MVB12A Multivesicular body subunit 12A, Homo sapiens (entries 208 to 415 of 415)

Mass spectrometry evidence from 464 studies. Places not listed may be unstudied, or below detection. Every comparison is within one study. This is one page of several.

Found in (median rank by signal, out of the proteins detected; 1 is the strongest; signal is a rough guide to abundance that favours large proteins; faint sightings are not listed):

glioma stem cells	no. 4300 of 8500 (2 studies, 3500 to 5100)
H4 cells	no. 3300 of 5100 (1 study)
jejunal mucosa	no. 3800 of 6400 (1 study)
HaCaT cells	no. 4400 of 8400 (3 studies, 3900 to 5600)
kidney tubulointerstitium	no. 3900 of 6800 (1 study)
tumor	no. 3800 of 6200 (1 study)
HFFF-TERT fibroblasts (Homo sapiens with Vaccinia virus)	no. 4000 of 6900 (2 studies, 3400 to 4500)
HFFF2 cells (Homo sapiens with Human betaherpesvirus 5)	no. 3900 of 6800 (1 study)
2-cell embryo	no. 3700 of 6100 (1 study)
RKO cells	no. 4100 of 7300 (3 studies, 3100 to 4700)
SKOV3-IP1 cells	no. 3800 of 6300 (1 study)
low-grade serous ovarian carcinoma cell lines	no. 3600 of 5500 (1 study)
WM239A cells	no. 4100 of 7100 (1 study)
A549 cells	no. 4200 of 7400 (11 studies, middle half 3500 to 4900)
patient-derived tumoroids	no. 3900 of 6600 (1 study)
A375R cells	no. 3600 of 5600 (1 study)
placenta barrier model	no. 4100 of 7000 (1 study)
HT-29 cells	no. 4400 of 8300 (4 studies, 3100 to 4600)
cancer cell lines	no. 4100 of 6900 (2 studies, 3700 to 4400)
T-REx-293 cells	no. 4600 of 8900 (1 study)
enteroids	no. 3900 of 6300 (1 study)
U251 cells	no. 4000 of 6600 (2 studies, 3700 to 4300)
lung	no. 4900 of 9800 (2 studies, 4600 to 5100)
mammary xenograft tumor (Homo sapiens with Mus musculus)	no. 4400 of 8100 (1 study)
A549 cells (Homo sapiens with Influenza B virus)	no. 3600 of 5300 (1 study)
SK-MEL-2 cells	no. 4400 of 8000 (1 study)
HFFF2 cells	no. 4100 of 6700 (1 study)
colon goblet cells	no. 4100 of 6800 (1 study)
HUVEC-CS cells	no. 3900 of 5900 (1 study)
giant cell tumor of bone cells	no. 4200 of 7000 (1 study)
LS1034 cells	no. 4500 of 7900 (1 study)
A549 cells (Homo sapiens with Simian adenovirus Y25 with Severe acute respiratory syndrome coronavirus 2)	no. 4000 of 6400 (1 study)
retinal pigment epithelium	no. 4300 of 7100 (1 study)
THP-1 macrophages	no. 4000 of 6300 (2 studies, 3400 to 4600)
gastric cancer cell lines	no. 4400 of 7500 (1 study)
HaCaT cells (Homo sapiens with Human alphaherpesvirus 1)	no. 4100 of 6600 (1 study)
DKFZ-BT66 cells	no. 3900 of 5700 (1 study)
SK-N-BE(2) cells (Homo sapiens with Human alphaherpesvirus 3)	no. 3800 of 5600 (1 study)
iPSC-derived neuronal cells	no. 4500 of 7600 (1 study)
NCI-H292 cells	no. 4000 of 6000 (1 study)
GAMG cells	no. 4400 of 7400 (1 study)
MIA PaCa-2 cells	no. 4300 of 6900 (4 studies, 2700 to 5000)
colon cancer cells	no. 4100 of 6100 (1 study)
HepG2 cells	no. 4700 of 8200 (3 studies, 4400 to 5900)
OV81.2 cells	no. 4400 of 7200 (1 study)
COR-L24 cells	no. 4800 of 8500 (1 study)
NCI-H1568 cells	no. 4400 of 7200 (1 study)
BT-20 cells	no. 4100 of 6000 (2 studies, 2500 to 5600)
BJ-5ta cells	no. 4200 of 6400 (1 study)
SW620 cells	no. 4500 of 7200 (2 studies, 4400 to 4600)
HMy2.C1R cells	no. 4600 of 7700 (1 study)
lentoid bodies	no. 5000 of 8700 (1 study)
Ishikawa cells	no. 4400 of 6800 (1 study)
NCI-H2030 cells	no. 4400 of 6500 (2 studies, 3500 to 5200)
iPSC-derived dopaminergic neurons	no. 5100 of 8800 (1 study)
cancer-associated fibroblasts	no. 4400 of 6400 (1 study)
293T cells	no. 4900 of 7600 (1 study)
293T cells (Homo sapiens with Severe acute respiratory syndrome coronavirus 2)	no. 4900 of 7600 (1 study)
TT cells	no. 5000 of 8100 (1 study)
SNU-423 cells	no. 4600 of 6600 (1 study)
TEX cells	no. 4600 of 6800 (1 study)
prostate cancer organoids	no. 4700 of 7100 (1 study)
renal proximal tubular epithelial cells	no. 4900 of 7500 (1 study)
embryonic stem cells	no. 5400 of 9000 (3 studies, 4800 to 6000)
THP-1 macrophages (Homo sapiens with Vaccinia virus)	no. 4900 of 7200 (1 study)
Huh7 cells (Homo sapiens with Severe acute respiratory syndrome coronavirus 2)	no. 5000 of 7600 (1 study)
renal proximal tubular epithelial cells (Homo sapiens with BK polyomavirus)	no. 5000 of 7500 (1 study)
KYSE-270 cells	no. 5300 of 8300 (1 study)
A-498 cells	no. 5000 of 7400 (1 study)
Merkel cell carcinoma xenograft tumor (Homo sapiens with Mus musculus)	no. 6100 of 11000 (1 study)
MCF7 and T47D cells	no. 5100 of 7400 (1 study)
embryoid bodies	no. 5800 of 9000 (1 study)
NCI-H1975 cells	no. 5400 of 7900 (1 study)
cultured cancer cells	no. 5600 of 8300 (1 study)
D283 Med cells	no. 6500 of 9600 (1 study)
head and neck squamous cell carcinoma tumor	no. 6400 of 9200 (1 study)

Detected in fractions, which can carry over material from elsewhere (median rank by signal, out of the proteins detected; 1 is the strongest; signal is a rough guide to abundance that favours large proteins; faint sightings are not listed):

OMM2.5 cells, extracellular vesicles	no. 120 of 1600 (1 study)
seminal plasma, extracellular vesicles	no. 88 of 720 (1 study)
MT-2 cells, extracellular vesicles (Homo sapiens with human T-lymphotropic virus 1)	no. 88 of 570 (1 study)
A3.01 cells, extracellular vesicles	no. 120 of 770 (1 study)
amniotic fluid, extracellular vesicles	no. 300 of 3400 (3 studies, 270 to 460)
C91/PL cells, virions (Homo sapiens with Human T-lymphotropic virus 1)	no. 270 of 2100 (1 study)
SK-MEL-147 cells, extracellular vesicles	no. 140 of 500 (1 study)
urine, extracellular vesicles	no. 230 of 1300 (8 studies, middle half 160 to 270)
LAPC-4 cells, extracellular vesicles	no. 540 of 5600 (1 study)
MCF10A cells, extracellular vesicles	no. 290 of 1500 (2 studies, 220 to 360)
MDA-MB-231 cells, extracellular vesicles	no. 300 of 1500 (4 studies, 240 to 470)
HEK293T cells, extracellular vesicles	no. 400 of 2100 (3 studies, 180 to 420)
LNCaP cells, extracellular vesicles	no. 600 of 3800 (1 study)
COLO 205 cells, extracellular vesicles	no. 470 of 2100 (1 study)
ARPE-19 cells, extracellular vesicles	no. 450 of 1700 (1 study)
virions (Zaire ebolavirus with Homo sapiens)	no. 660 of 3300 (1 study)
iPSC-derived astrocytes, extracellular vesicles	no. 750 of 3600 (1 study)
iPSC-derived cardiac fibroblast matrix, decellularized extracellular matrix	no. 1100 of 5700 (1 study)
iPSC-derived astrocytes, extracellular vesicles (Homo sapiens with JC polyomavirus)	no. 880 of 3600 (1 study)
SW480 cells, culture medium	no. 1500 of 5100 (1 study)
LS1034 cells, culture medium	no. 1700 of 5700 (1 study)

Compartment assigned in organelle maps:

nucleus	U2OS cells

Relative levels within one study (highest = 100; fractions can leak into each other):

autonomic ganglia cancer cell lines 100, haematopoietic and lymphoid cancer cell lines 88, large intestine cancer cell lines 83, skin cancer cell lines 80, down to biliary tract cancer cell lines 34
foreskin fibroblasts 100, embryoid bodies 44, embryonic stem cells 38
foreskin fibroblasts 100, embryoid bodies 79, embryonic stem cells 48
A375 cells 100, G-361 cells 75, SK-MEL-1 cells 63, RPMI-7951 cells 58, down to SH-4 cells 34
Jurkat cells 100, PF-382 cells 88, RPMI-8402 cells 84, TMD5 cells 83, down to ALL-SIL cells 30
HUVEC 100, iPSC-derived endothelial cells 91, induced pluripotent stem cells 33
SNU-182 cells 100, SNU-387 cells 82, HLF cells 68, HLE cells 61, down to HepG2 cells 17
SK-MEL-147 cells 100, SK-MEL-2 cells 75, K562 cells 74, A431 cells 72, down to BLM cells 36
SW1990 cells 100, Panc 10.05 cells 38, PANC-1 cells 26, AsPC-1 cells 21, down to HPAC cells 8
SNU-182 cells 100, SNU-387 cells 81, HLF cells 68, HLE cells 61, down to HepG2 cells 17
MOLM-16 cells 100, K562 cells 79, NOMO-1 cells 35
fractions of MDA-MB-231 cells: small extracellular vesicles 100, large extracellular vesicles 12, blebbisomes 8, motile vesicles 7

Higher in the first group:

term vs second trimester gestation, in extracellular vesicles isolated from human amniotic fluid: 2.7x (n=6)
triple-negative breast tumor vs matched adjacent non-tumor tissue, in surgically resected breast tissue from patients with triple-negative breast cancer: 1.8x (n=9)
SARS-CoV-2 infection (24 h) vs mock, in human Calu-3 cells: 1.8x (n=3)
embryoid body differentiation vs undifferentiated stem cells, in embryoid bodies differentiated from human HS980 embryonic stem cells vs human HS980 embryonic stem cells: 1.6x (n=3)
poliovirus (4 h) vs mock, in polysomes isolated from human Huh7 cells: 2.3x (n=3)
iPSC-derived endothelial cells (day 21) vs undifferentiated iPSCs, in human iPSC-derived endothelial cells vs human induced pluripotent stem cells: 2.8x (n=3)
day 17 of differentiation vs day 0, in human induced pluripotent stem cells differentiated into keratinocytes in culture: 1.9x (n=5)
day 3 of neuronal differentiation vs undifferentiated iPSCs, in human KOLF2.1J iPSCs differentiated into neurons in culture: 1.5x (n=5)
day 4 of differentiation vs day 0 iPSCs, in human Ff-I01 iPSCs differentiated into hepatocyte-like cells in 2D culture: 2x (n=2)
basal-out suspension culture vs Matrigel culture, both in differentiation medium for 6 days, in human jejunal enteroids derived from adult stem cells: 1.8x (n=4)
MYLIP knockdown vs non-targeting control, in lysosomes isolated by Lyso-IP from human K562 CRISPRi cells (total lysosomal extract): 1.6x (n=3)
ATP6V1E1 knockdown vs non-targeting control, in lysosomes isolated by Lyso-IP from human K562 CRISPRi cells (total lysosomal extract): 1.8x (n=3)
imatinib-resistant ImR vs parental K562, both drug-free, in human K562 chronic myeloid leukemia cells and their imatinib-resistant derivative ImR: 1.3x (n=4)
differentiation day 3 (72 h) vs proliferating myoblasts (day -1), in immortalized human KM155C25 skeletal muscle satellite cells: 1.3x (n=3)
differentiation day 4 (96 h) vs proliferating myoblasts (day -1), in immortalized human KM155C25 skeletal muscle satellite cells: 1.4x (n=3)
MALAT1 knockdown vs negative control, in human LM3 hepatocellular carcinoma cells: quantified only in MALAT1 knockdown (n=3)
MDA-MB-231 triple-negative breast cancer cells vs non-tumorigenic MCF-10A cells, in human MDA-MB-231 breast cancer cells vs human MCF-10A breast epithelial cells: 2x (n=9)
IGF1 supplementation vs none, day 5 of differentiation, in primary human myotubes differentiated in culture from skeletal muscle myoblasts in serum-free medium: 1.9x (n=4)
day 59 duct-like organoids vs day 13 pancreatic progenitors, in pancreatic cells differentiated in vitro from human embryonic stem cell line HUES8: 1.4x (n=3)
48 h after enzymatic dissociation vs undissociated monolayer, in human induced pluripotent stem cell-derived retinal pigment epithelium monolayers: 1.4x (n=3)
DON vs untreated, in human U1 promonocytic cells latently infected with HIV-1: 1.3x (n=3)
DON plus prostratin vs untreated, in human U937 promonocytic cells: 1.4x (n=3)

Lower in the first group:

BT-549 triple-negative breast cancer cells vs non-tumorigenic MCF-10A cells, in human BT-549 breast cancer cells vs human MCF-10A breast epithelial cells: 8.3x (n=9)
doxycycline-induced EWSR1-FLI1 knockdown vs untreated, in human CHLA-10 Ewing sarcoma cells with doxycycline-inducible EWSR1-FLI1 shRNA: 1.7x (n=3)
narciclasine (24 h) vs DMSO, in human HMC3 microglial cells: 2x (n=3)
iPSC 201B7 vs parental dermal fibroblasts, in human induced pluripotent stem cells 201B7 vs human dermal fibroblasts HDF1388 in culture: 2.3x (n=3)
day 7 of neuronal differentiation vs undifferentiated iPSCs, in human KOLF2.1J iPSCs differentiated into neurons in culture: 2.7x (n=5)
day 10 of neuronal differentiation vs undifferentiated iPSCs, in human KOLF2.1J iPSCs differentiated into neurons in culture: 5x (n=5)
day 14 of neuronal differentiation vs undifferentiated iPSCs, in human KOLF2.1J iPSCs differentiated into neurons in culture: 5.3x (n=5)
day 21 of neuronal differentiation vs undifferentiated iPSCs, in human KOLF2.1J iPSCs differentiated into neurons in culture: 3.9x (n=5)
day 28 of neuronal differentiation vs undifferentiated iPSCs, in human KOLF2.1J iPSCs differentiated into neurons in culture: 4.1x (n=5)
day 13 of differentiation vs day 0 iPSCs, in human Ff-I01 iPSCs differentiated into hepatocyte-like cells in 2D culture: 1.5x (n=3)
day 17 of differentiation vs day 0 iPSCs, in human Ff-I01 iPSCs differentiated into hepatocyte-like cells in 2D culture: 4.3x (n=2)
day 21 of differentiation vs day 0 iPSCs, in human Ff-I01 iPSCs differentiated into hepatocyte-like cells in 2D culture: 2.8x (n=3)
CDS2 knockout vs control sgRNA, in human K562 leukemia cells: 1.5x (n=4)
LNCaP prostate cancer cells vs benign RWPE-1 cells, both in MEM, in human LNCaP prostate cancer cells vs human RWPE-1 benign prostate epithelial cells: 1.8x (n=3)
100 nM crenolanib vs DMSO control, in extracellular vesicles secreted by human MOLM-14 acute myeloid leukemia cells: 1.9x (n=3)
10 nM crenolanib plus 50 nM HPI-1 vs DMSO control, in extracellular vesicles secreted by human MOLM-14 acute myeloid leukemia cells: 1.5x (n=3)
M1 polarization (LPS + IFN-gamma) vs M2 polarization (IL-4 + IL-13), in in vitro polarized macrophages derived from blood monocytes of healthy donors: 2x (n=3)
5 uM brequinar (7 days) vs DMSO, in human PaTu-8902 pancreatic cancer cells: 1.4x (n=3)
differentiated vs undifferentiated, wild type, in human SH-SY5Y neuroblastoma cells: 1.6x (n=3)
hypoxia vs normoxia, both at pH 7.4, in human SW1222 colorectal cancer cells: 3.5x (n=3)

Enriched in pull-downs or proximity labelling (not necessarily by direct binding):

RAF1 K375M-TurboID vs GFP-TurboID, both in full medium, in streptavidin pull-downs of biotinylated proteins from human cells with doxycycline-inducible TurboID fusions: 4x (n=3)
RAF1 catalytic domain-TurboID vs GFP-TurboID, both in full medium, in streptavidin pull-downs of biotinylated proteins from human cells with doxycycline-inducible TurboID fusions: 7x (n=3)
RAF1 catalytic domain-TurboID vs GFP-TurboID, both amino acid starved for 30 min, in streptavidin pull-downs of biotinylated proteins from human cells with doxycycline-inducible TurboID fusions: 3.5x (n=3)
TurboID-CFTR WT pull-down vs non-transfected cells, in streptavidin pull-downs of biotinylated proteins from human HEK293 cells: quantified only in TurboID-CFTR WT (n=4)
organic solvent extraction of cross-linked nucleic acid-protein complexes vs total cell lysate, in human 293T cells: 5.9x (n=3)
wild-type ZFP36L1-APEX2 pull-down vs GFP-APEX2 control, in streptavidin pull-downs of APEX2-labelled proteins from human HEK293T cells expressing APEX2 fusion constructs: 2x (n=3)
Kv1.3-TurboID fusion pull-down vs non-TurboID control pull-down, in streptavidin pull-downs of biotinylated proteins from human Jurkat T cells: quantified only in Kv1.3-TurboID (n=3)
StcE E447D pull-down vs unenriched lysate, in StcE E447D mucin pull-downs from human OVCAR-3 ovarian cancer cell lysate vs human OVCAR-3 ovarian cancer cell lysate: 11x (n=3)
PPP4R3A-Venus vs Venus alone, V5-CT45 cells, untreated, in affinity purifications from human OVCAR5 cells: quantified only in CT45 R3A (n=3)
GFP-VPS4a pull-down vs GFP control pull-down, in anti-GFP pull-downs from human U2OS cells: quantified only in VPS4a bait (n=3)

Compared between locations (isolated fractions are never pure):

heparin cation exchange peak vs protein extract, in guanidine-HCl extracts of thoracic aortic aneurysm tissue from patients: 19x higher (n=4)
P2 subpopulation vs unfractionated bulk sEVs, in Homo sapiens cardiac progenitor cells extracellular vesicles: 5.9x higher (n=4)
P1 vs P2 subpopulation, in small extracellular vesicles from human cardiac progenitor cell cultures, SEC-separated: 7.5x lower (n=4)
P3 vs P2 subpopulation, in small extracellular vesicles from human cardiac progenitor cell cultures, SEC-separated: 5.2x lower (n=4)
nucleus vs cytosol, resting cells, in Homo sapiens CD4+ T cells: 3.9x lower (n=3)
membrane/organelle fraction vs cytosol, resting cells, in Homo sapiens CD4+ T cells: 3x lower (n=3)
exomeres vs extracellular vesicle pellet, 2D culture, in conditioned medium of human DiFi colorectal cancer cells: quantified only in EV pellet 2D (n=3)
supermeres vs extracellular vesicle pellet, 2D culture, in conditioned medium of human DiFi colorectal cancer cells: quantified only in EV pellet 2D (n=3)
heavy EVs vs small EVs, in conditioned medium of human DiFi colorectal cancer cells grown in a 3D hollow-fiber bioreactor: 7.8x lower (n=4)
non-vesicular fraction vs small EVs, in conditioned medium of human DiFi colorectal cancer cells grown in a 3D hollow-fiber bioreactor: quantified only in Small EVs (n=4)
foreskin fibroblasts vs H9 embryonic stem cells, in Homo sapiens: 2.7x higher (n=3)
foreskin fibroblasts vs HS980 embryonic stem cells, in Homo sapiens: 2.1x higher (n=3)
immortalized HCMEC/D3 cells vs primary HBMVEC, in Homo sapiens: 1.5x lower (n=3)
nuclear fraction vs cytoplasmic fraction, in Homo sapiens HEK293F cells: 1.8x lower (n=4)
HepG2 cells vs PH5CH hepatocytes, in Homo sapiens: 3x lower (n=3)
HUVECs vs iPSCs, in Homo sapiens: 2.8x higher (n=3)
30,000 g pellet vs 10,000 g pellet, in extracellular vesicles from conditioned medium of human Jurkat cells: 2.2x higher (n=3)
100,000 g pellet vs 10,000 g pellet, in extracellular vesicles from conditioned medium of human Jurkat cells: 4x higher (n=3)
MDA-MB-231 exosomes vs MCF7 exosomes, in Homo sapiens extracellular vesicles: 2.6x lower (n=4)
MoVes vs small EVs, in extracellular vesicles from human MDA-MB-231 breast cancer cells: 14x lower (n=3)
MDA-MB-453 exosomes vs MCF7 exosomes, in Homo sapiens extracellular vesicles: 2x lower (n=4)
PC3 vs 22RV1 cells, both vehicle controls in full medium, in Homo sapiens: 2.8x higher (n=2)
small extracellular vesicles vs cell lysate, in human SW620 colorectal cancer cells: quantified only in SW620 sEV (n=3)
extracellular vesicles vs whole cell lysate, in Homo sapiens trophectoderm stem cells: quantified only in EVs (n=6)

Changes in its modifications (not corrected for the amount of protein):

S163 phosphorylation (Q96EY5): 10% serum (10 min) vs untreated, in human ML-1 cells: 3x higher (n=4)
S170 phosphorylation (Q96EY5): 30 min anti-IgM stimulation vs unstimulated, both with DMSO solvent, in human BL-2 Burkitt lymphoma cells: 3x lower (n=2)
S170 phosphorylation (Q96EY5): 10% serum (10 min) vs untreated, in human BT-474 cells: 2.1x lower (n=4)
S170 phosphorylation (Q96EY5): 10% serum (10 min) vs untreated, in human DLD-1 cells: 1.9x lower (n=4)
S170 phosphorylation (Q96EY5): 10% serum (10 min) vs untreated, in human HaCaT cells: 1.7x lower (n=4)
S170 phosphorylation (Q96EY5): 10% serum (10 min) vs untreated, in human ML-1 cells: 2.2x lower (n=4)
S170 phosphorylation (Q96EY5): vvDD-IL2 vaccinia virus infection vs mock, in human PANC-1 pancreatic carcinoma cells: 1.3x lower (n=4)
S170 phosphorylation (Q96EY5): USP7 inhibitor (4 h) vs untreated, in human retinal pigment epithelial cells: 1.4x higher (n=2)
S170 phosphorylation (Q96EY5): okadaic acid vs untreated, in human retinal pigment epithelial cells: 1.9x higher (n=3)
S170 phosphorylation (Q96EY5): DYRK1B-SFB overexpression (doxycycline, 36 h) vs DYRK1B control line, in human RPE1 epithelial cells: 2.3x higher (n=2)
S170 phosphorylation (Q96EY5): differentiated adipocytes (solvent) vs preadipocytes, in differentiated human SGBS adipocytes at day 12 vs human SGBS preadipocytes: 4.2x higher (n=4)
S195 phosphorylation (Q96EY5): 30 min anti-IgM stimulation vs unstimulated, both with DMSO solvent, in human BL-2 Burkitt lymphoma cells: 1.4x higher (n=2)
S202 phosphorylation (Q96EY5): 10% serum (10 min) vs untreated, in human BT-474 cells: 2.3x lower (n=4)
S232 phosphorylation (Q96EY5): 10% serum (10 min) vs untreated, in human BT-474 cells: 2.2x lower (n=4)
S232 phosphorylation (Q96EY5): 10% serum (10 min) vs untreated, in human cardiac myocytes (HCM) in culture: 2.7x lower (n=4)
S232 phosphorylation (Q96EY5): 10% serum (10 min) vs untreated, in human DLD-1 cells: 1.6x lower (n=4)
S232 phosphorylation (Q96EY5): MRTX1257 (24 h) vs DMSO, in human NCI-H358 lung cancer cells: 2x lower (n=4)
S232 phosphorylation (Q96EY5): MRTX1257 (72 h) vs DMSO, in human NCI-H358 lung cancer cells: 1.3x lower (n=4)
S232 phosphorylation (Q96EY5): 10% serum (10 min) vs untreated, in human ML-1 cells: 5.2x lower (n=4)
S232 phosphorylation (Q96EY5): MRTX1257 (24 h) vs DMSO, in human SW837 colorectal cancer cells: 1.5x lower (n=4)
Y204 phosphorylation (Q96EY5): 10% serum (10 min) vs untreated, in human ML-1 cells: 66x higher (n=4)
Y210 phosphorylation (Q96EY5): 10% serum (10 min) vs untreated, in human DLD-1 cells: 2.6x lower (n=4)